== Hydroxyproline ==

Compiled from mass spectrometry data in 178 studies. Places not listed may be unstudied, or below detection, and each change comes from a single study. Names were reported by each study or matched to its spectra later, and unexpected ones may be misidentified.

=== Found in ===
- blood plasma (Homo sapiens)  27 studies
- blood serum (Homo sapiens)  9 studies
- blood plasma (Mus musculus)  9 studies
- gastrocnemius muscle (Mus musculus)  8 studies
- blood serum (Mus musculus)  8 studies
- liver (Mus musculus)  7 studies
- blood plasma (Rattus norvegicus)  6 studies
- feces (Homo sapiens)  5 studies
- feces (Mus musculus)  4 studies
- cecal contents (Mus musculus)  4 studies
- heart (Mus musculus)  4 studies
- feces (microbial community with Homo sapiens)  4 studies
- urine (Homo sapiens)  3 studies
- liver (Rattus norvegicus)  3 studies
- breast cancer cell lines (Homo sapiens)  2 studies
- kidney cancer cell lines (Homo sapiens)  2 studies
- liver cancer cell lines (Homo sapiens)  2 studies
- prostate cancer cell lines (Homo sapiens)  2 studies
- liver (Homo sapiens)  2 studies
- AML cell lines (Homo sapiens)  2 studies
- vitreous humor (Homo sapiens)  2 studies
- K562 cells (Homo sapiens)  2 studies
- cecal contents (Mesocricetus auratus)  2 studies
- skeletal muscle (Mus musculus)  2 studies
- quadriceps muscle (Mus musculus)  2 studies
- CD8+ T cells (Mus musculus)  2 studies
- small intestine contents (Mus musculus)  2 studies
- brown adipose tissue (Mus musculus)  2 studies
- CD4+ T cells (Mus musculus)  2 studies
- cecum (Mus musculus)  2 studies
- heart (Rattus norvegicus)  2 studies
- right ventricle (Rattus norvegicus)  2 studies
- cultured cells (Saccharomyces cerevisiae)  2 studies
- edible part (Allium cepa)  1 study
- edible part (Allium sativum)  1 study
- skeletal muscle (Bos taurus)  1 study
- whole animal (Caenorhabditis elegans)  1 study
- biceps femoris muscle (Canis lupus familiaris)  1 study
- long digital extensor muscle (Canis lupus familiaris)  1 study
- MDCK cells (Canis lupus familiaris)  1 study
- edible part (Capsicum annuum)  1 study
- protonema (Ceratodon purpureus)  1 study
- hemolymph (Cherax tenuimanus)  1 study
- blood serum (Danio rerio)  1 study
- head (Drosophila melanogaster)  1 study
- cultured cells (Eggerthella lenta)  1 study
- edible part (Fragaria x ananassa)  1 study
- edible part (Glycine max)  1 study
- latex (Hevea brasiliensis)  1 study
- autonomic ganglia cancer cell lines (Homo sapiens)  1 study
- biliary tract cancer cell lines (Homo sapiens)  1 study
- bone cancer cell lines (Homo sapiens)  1 study
- central nervous system cancer cell lines (Homo sapiens)  1 study
- endometrium cancer cell lines (Homo sapiens)  1 study
- haematopoietic and lymphoid cancer cell lines (Homo sapiens)  1 study
- large intestine cancer cell lines (Homo sapiens)  1 study
- lung cancer cell lines (Homo sapiens)  1 study
- esophagus cancer cell lines (Homo sapiens)  1 study
- ovary cancer cell lines (Homo sapiens)  1 study
- pancreas cancer cell lines (Homo sapiens)  1 study
- pleura cancer cell lines (Homo sapiens)  1 study
- salivary gland cancer cell lines (Homo sapiens)  1 study
- skin cancer cell lines (Homo sapiens)  1 study
- soft tissue cancer cell lines (Homo sapiens)  1 study
- stomach cancer cell lines (Homo sapiens)  1 study
- thyroid cancer cells (Homo sapiens)  1 study
- upper aerodigestive tract cancer cell lines (Homo sapiens)  1 study
- urinary tract cancer cells (Homo sapiens)  1 study
- bone marrow plasma (Homo sapiens)  1 study
- skeletal muscle (Homo sapiens)  1 study
- B-cell ALL cell lines (Homo sapiens)  1 study
- B-cell lymphoma cell lines (Homo sapiens)  1 study
- CML cell lines (Homo sapiens)  1 study
- Ewing sarcoma cell lines (Homo sapiens)  1 study
- T-cell ALL cell lines (Homo sapiens)  1 study
- T-cell lymphoma cell lines (Homo sapiens)  1 study
- bile duct cancer cell lines (Homo sapiens)  1 study
- chondrosarcoma cell lines (Homo sapiens)  1 study
- colorectal cancer cell lines (Homo sapiens)  1 study
- endometrial cancer cell lines (Homo sapiens)  1 study
- esophageal cancer cell lines (Homo sapiens)  1 study
- glioma cells (Homo sapiens)  1 study
- other leukemia cell lines (Homo sapiens)  1 study
- NSCLC cell lines (Homo sapiens)  1 study
- small cell lung cancer cells (Homo sapiens)  1 study
- Burkitt lymphoma cell lines (Homo sapiens)  1 study
- diffuse large B-cell lymphoma cell lines (Homo sapiens)  1 study
- Hodgkin lymphoma cell lines (Homo sapiens)  1 study
- medulloblastoma cell lines (Homo sapiens)  1 study
- melanoma cell lines (Homo sapiens)  1 study
- mesothelioma cell lines (Homo sapiens)  1 study
- multiple myeloma cells (Homo sapiens)  1 study
- neuroblastoma cell lines (Homo sapiens)  1 study
- osteosarcoma cell lines (Homo sapiens)  1 study
- ovarian cancer cell lines (Homo sapiens)  1 study
- pancreatic cancer cell lines (Homo sapiens)  1 study
- skin fibroblasts (Homo sapiens)  1 study
- cerebrospinal fluid (Homo sapiens)  1 study
- saliva (Homo sapiens)  1 study
- thyroid (Homo sapiens)  1 study
- fallopian tube epithelial cells (Homo sapiens)  1 study
- ovarian cancer cells (Homo sapiens)  1 study
- BIN-67 cells (Homo sapiens)  1 study
- left ventricle (Homo sapiens)  1 study
- esophagus (Homo sapiens)  1 study
- feces (Homo sapiens with Campylobacter)  1 study
- JHOC-5 cells (Homo sapiens)  1 study
- MCF7 cells (Homo sapiens)  1 study
- skin-derived cells (Homo sapiens)  1 study
- pulmonary artery smooth muscle cells (Homo sapiens)  1 study
- lymphoblastoid cells (Homo sapiens)  1 study
- T cells (Homo sapiens)  1 study
- MIA PaCa-2 cells (Homo sapiens)  1 study
- SEM cells (Homo sapiens)  1 study
- HEK293T cells (Homo sapiens)  1 study
- MDA-MB-231 cells (Homo sapiens)  1 study
- IMR-90 cells (Homo sapiens)  1 study
- A-498 cells (Homo sapiens)  1 study
- UMRC-2 cells (Homo sapiens)  1 study
- UMRC-6 cells (Homo sapiens)  1 study
- edible part (Lactuca sativa)  1 study
- edible part (Malus domestica)  1 study
- pupa (Megachile rotundata)  1 study
- gut (Mus musculus)  1 study
- feces (Mus musculus with Bacteroides acidifaciens)  1 study
- feces (Mus musculus with Clostridia)  1 study
- feces (Mus musculus with Escherichia coli)  1 study
- hypothalamus (Mus musculus)  1 study
- nucleus accumbens (Mus musculus)  1 study
- C2C12 myoblasts (Mus musculus)  1 study
- hematopoietic stem and progenitor cells (Mus musculus)  1 study
- cecal contents (Mus musculus with Eggerthella lenta)  1 study
- large intestine contents (Mus musculus)  1 study
- large intestine contents (Mus musculus with Eggerthella lenta)  1 study
- small intestine contents (Mus musculus with Eggerthella lenta)  1 study
- cultured kidney cells (Mus musculus)  1 study
- extraocular muscle (Mus musculus)  1 study
- cerebral cortex (Mus musculus)  1 study
- 3T3-L1 cells (Mus musculus)  1 study
- portal vein plasma (Mus musculus)  1 study
- splenic Tfh cells (Mus musculus)  1 study
- edible part (Musa acuminata)  1 study
- edible part (Ocimum basilicum)  1 study
- skeletal muscle (Oryctolagus cuniculus)  1 study
- rumen fluid (Ovis aries)  1 study
- edible part (Phaseolus vulgaris)  1 study
- cultured cells (Plasmodium falciparum)  1 study
- edible part (Prunus persica)  1 study
- edible part (Pyrus communis)  1 study
- brain (Rattus norvegicus)  1 study
- kidney cortex (Rattus norvegicus)  1 study
- kidney outer medulla (Rattus norvegicus)  1 study
- urine (Rattus norvegicus)  1 study
- blood serum (Rattus norvegicus)  1 study
- hippocampus (Rattus norvegicus)  1 study
- gastrocnemius muscle (Rattus norvegicus)  1 study
- kidney (Rattus norvegicus)  1 study
- lung (Rattus norvegicus)  1 study
- brown adipose tissue (Rattus norvegicus)  1 study
- white adipose tissue (Rattus norvegicus)  1 study
- cortex (Rattus norvegicus)  1 study
- hypothalamus (Rattus norvegicus)  1 study
- skeletal muscle (vastus lateralis) (Rattus norvegicus)  1 study
- adrenal gland (Rattus norvegicus)  1 study
- colon (Rattus norvegicus)  1 study
- spleen (Rattus norvegicus)  1 study
- ovary (Rattus norvegicus)  1 study
- small intestine (Rattus norvegicus)  1 study
- vena cava (Rattus norvegicus)  1 study
- mesenchymal stem cells (Rattus norvegicus)  1 study
- INS-1 832/13 cells (Rattus norvegicus)  1 study
- edible part (Solanum lycopersicum)  1 study
- edible part (Solanum tuberosum)  1 study
- liver (Sus scrofa)  1 study
- cultured cells (Veillonella parvula)  1 study
- V1 blastomere of 8-cell embryo (Xenopus laevis)  1 study
- tadpole (Xenopus tropicalis)  1 study
- tail (Xenopus tropicalis)  1 study
- whole tadpole (Xenopus tropicalis)  1 study
- endosperm (Zea mays)  1 study
- edible part (Zea mays)  1 study
- gut (microbial community with Mus musculus)  1 study
- cecal contents (microbial community with Mus musculus)  1 study
- feces (microbial community with Mus musculus)  1 study
- cultured cells (microbial community)  1 study

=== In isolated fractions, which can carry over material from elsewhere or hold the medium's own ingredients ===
- culture medium (Mus musculus)  3 studies
- HL-1 cells, culture medium (Mus musculus)  2 studies
- egg, polar extract (Apis mellifera)  1 study
- cultured cells, culture medium (Eggerthella lenta)  1 study
- cultured cells, ethyl acetate extract of culture broth (Escherichia coli)  1 study
- endometrial mesenchymal stem cells, culture medium (Homo sapiens)  1 study
- HT-29 cells, culture medium (Homo sapiens)  1 study
- Caco-2 cells, culture medium (Homo sapiens)  1 study
- cardiac fibroblasts, culture medium (Homo sapiens)  1 study
- culture medium (Homo sapiens)  1 study
- cultured cells, culture medium (Veillonella parvula)  1 study
- reactor water, culture medium (microbial community)  1 study

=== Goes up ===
- day 7 of differentiation vs day 0, control siRNA, in mouse 3T3-L1 cells: 1.7× (n=3)
- vertical sleeve gastrectomy vs sham surgery, both fasted overnight, in blood plasma of rats after vertical sleeve gastrectomy vs blood plasma of rats after sham surgery: 1.6× (n=6)
- vertical sleeve gastrectomy vs sham surgery, both refed for 2 hours, in blood plasma of rats after vertical sleeve gastrectomy vs blood plasma of rats after sham surgery: 1.8× (n=6)
- streptomycin treatment vs untreated, in cecal contents of adult C57BL/6 mice: 8.9× (n=4)
- DSS colitis (1.5% DSS for 5 days) vs control, in cecal contents of C57BL/6 mice: 8.5× (n=5)
- fiber-rich diet vs fiber-free diet, in cecal contents of specific-pathogen-free female BALB/c mice: 6.1× (n=4)
- fiber-rich vs fiber-free diet, both germ-free, in cecal contents of germ-free BALB/c mice: 11× (n=4)
- fiber-rich vs fiber-free diet, both colonized with 14SM, in cecal contents of BALB/c mice colonized with a 14-member synthetic human gut microbiota: 28× (n=4)
- 14SM colonization vs germ-free, both on fiber-free diet, in cecal contents of BALB/c mice colonized with a 14-member synthetic human gut microbiota vs cecal contents of germ-free BALB/c mice: 4.2× (n=4)
- 14SM colonization vs germ-free, both on fiber-rich diet, in cecal contents of BALB/c mice colonized with a 14-member synthetic human gut microbiota vs cecal contents of germ-free BALB/c mice: 9.9× (n=4)
- lactate plus nitrate vs nitrate alone, in Veillonella parvula cells grown anaerobically in SK medium: 21× (n=3)
- lung injury (intratracheal LPS) vs sham, in gastrocnemius muscle of 6-month-old male C57BL/6J mice: 2× (n=10)
- glial Ak1 knockdown vs control, in heads of adult Drosophila melanogaster: 4.4× (n=3)
- human amylin transgenic (HIP) vs wild type, in liver of 1-year-old rats: 2.9× (n=10)
- 4T1 breast cancer (14 days) vs sham, in wild type, in liver of adult female BALB/c mice: 2.8× (n=5)
- acid-etched titanium vs plain titanium, in primary mesenchymal stem cells from rats cultured on titanium substrates: 1.8× (n=5)

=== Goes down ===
- MDI differentiation day 8 vs undifferentiated, in mouse 3T3-L1 cells: 2.5× (n=3)
- Idh3b siRNA vs control siRNA, day 7 of differentiation, in mouse 3T3-L1 cells: 1.7× (n=3)
- aged vs young, in blood plasma of C57BL/6 mice: 1.9× (n=5)
- high-dose glucagon vs placebo, both at 71 h of infusion, in blood plasma of healthy adults with overweight or obesity: 1.7× (n=10)
- enteral nutrition diet vs omnivore diet, day 5, in blood plasma of healthy adult volunteers: 1.7× (n=9)
- immediately after 90-minute run vs before run, in plasma of young adult volunteers: 1.5× (n=19)
- ketogenic diet vs standard diet, in blood plasma of AOM/DSS colorectal cancer model mice with a humanized gut microbiome: 2.2× (n=7)
- high-fat diet vs chow diet, in cardiac puncture plasma of male C57BL/6J mice: 1.8× (n=8)
- high-fat diet vs chow diet, in portal vein plasma of male C57BL/6J mice: 1.9× (n=8)
- 8% hypoxia for 2 days vs normoxia, in serum of mice: 1.8× (n=8)
- TgLC vs TgL mice after tamoxifen, both fed, in serum of adult mice: 1.5× (n=4)
- cholelithiasis with Liver-Gallbladder Damp-Heat syndrome vs healthy, in serum of adults with cholelithiasis vs serum of adults: 1.5× (n=28)
- conventional microbiota vs germ-free, in cecal contents of adult male Swiss Webster mice: 3.3× (n=3)
- tributyrin gavage vs mock gavage, both with ampicillin, in cecum tissue of 8-week-old female C57BL/6J mice: 1.6× (n=5)
- lactate plus nitrate vs lactate alone, in Veillonella parvula cells grown anaerobically in SK medium: 3.3× (n=3)
- 37 °C vs 30 °C growth temperature, in co-culture of Lentilactobacillus kefiri and Lactobacillus kefiranofaciens cells grown in MRS medium: 2.3× (n=10)
- Clostridia consortium colonization vs germ-free, in feces of germ-free C57BL/6 mice: 3× (n=4)
- exclusive enteral nutrition diet vs omnivore diet, in stool of healthy adult volunteers: 4.3× (n=10)
- vegan diet vs omnivore diet, in stool of healthy adult volunteers: 2.1× (n=8)
- conventional microbiota vs germ-free, in feces of adult male Swiss Webster mice: 2.2× (n=3)
- week 2 vs week 1 after diagnosis, in stool of people with primary Clostridioides difficile infection: 2× (n=46)
- week 4 vs week 1 after diagnosis, in stool of people with primary Clostridioides difficile infection: 3.8× (n=36)
- Altered Schaedler flora colonization vs germ-free, in feces of adult male C57BL/6 mice: 1.7× (n=6)
- high-fat diet vs control diet, both saline-treated, in gastrocnemius muscle of mice: 1.7× (n=5)
- aged (28 months) vs young (8 weeks), in gastrocnemius muscle of male C57BL/6J mice: 3× (n=5)
- 7 days hindlimb immobilization vs control, in gastrocnemius muscle of 11-week-old male C57BL/6J mice: 8.2× (n=4)
- FoxO1 transgenic vs wild type, in gastrocnemius muscle of 11-week-old male C57BL/6J mice: 4.6× (n=4)
- 48 h fasting vs control, in gastrocnemius muscle of 4-month-old male C57BL/6J mice: 2.1× (n=4)
- Lewis lung carcinoma tumor-bearing vs control, in gastrocnemius muscle of 4-month-old male C57BL/6J mice: 2× (n=4)
- 11-day hindlimb immobilization vs control, in gastrocnemius muscle of 4-month-old male FoxO1,3,4flox/flox mice: 3.1× (n=4)
- 11-day hindlimb immobilization vs control, in FoxO1,3,4 triple-knockout mice, in gastrocnemius muscle of 4-month-old male muscle-specific FoxO1,3,4 triple-knockout mice: 2.8× (n=4)
- KPC tumor-bearing vs saline control, aged mice, in gastrocnemius muscle of aged (78-week-old) male mice: 3.4× (n=5)
- KPC tumor-bearing vs saline control, young mice, in gastrocnemius muscle of young (8-week-old) male mice: 4.7× (n=5)
- UQCRC1 knockout vs wild type, in human HEK293T cells: 2.1× (n=6)
- high-fat diet vs normal chow, in hypothalamus of adult male C57BL/6J mice: 1.6× (n=6)
- high-fat diet with 1.5% BHA vs high-fat diet alone, in liver of adult male and female C57BL/6J mice: 2.5× (n=14)
- Exoc5 knockdown vs control, in canine MDCK kidney cells: 1.7× (n=6)
- high-fat diet vs normal chow, in nucleus accumbens of adult male C57BL/6J mice: 1.7× (n=6)
- red-eye pupae vs prepupae, in whole pupae of the alfalfa leafcutting bee Megachile rotundata: 2.6× (n=20)
- melanized pupae vs red-eye pupae, in whole pupae of the alfalfa leafcutting bee Megachile rotundata: 2.8× (n=20)
- streptozotocin vs control, in skeletal muscle of mice: 2.1× (n=6)
- pancreatic cancer with weight loss (cachexia) vs control, in skeletal muscle biopsies from human patients: 1.6× (n=10)
- fasting for 4 hours vs fed ad libitum, in whole Caenorhabditis elegans worms: 1.8× (n=3)

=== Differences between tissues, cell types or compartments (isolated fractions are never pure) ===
- liver vs pancreas cancer cell lines, in Homo sapiens: 2.5× lower (n=25)